**Gluconacetobacter diazotrophicus gmk, Guanylate kinase**

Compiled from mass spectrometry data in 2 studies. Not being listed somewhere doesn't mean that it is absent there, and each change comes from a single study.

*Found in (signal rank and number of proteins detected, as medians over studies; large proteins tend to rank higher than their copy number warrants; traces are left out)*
- cultured cells [rank 460 of 690 (1 study)]

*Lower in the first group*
- 2.5 mM CoCl2 vs untreated — Gluconacetobacter diazotrophicus PAL5 cells grown to exponential phase — 1.6-fold (n=3)
- 3.5 mM zinc chloride (12 h) vs untreated — Gluconacetobacter diazotrophicus PAL5 cell cultures — 2.5-fold (n=3)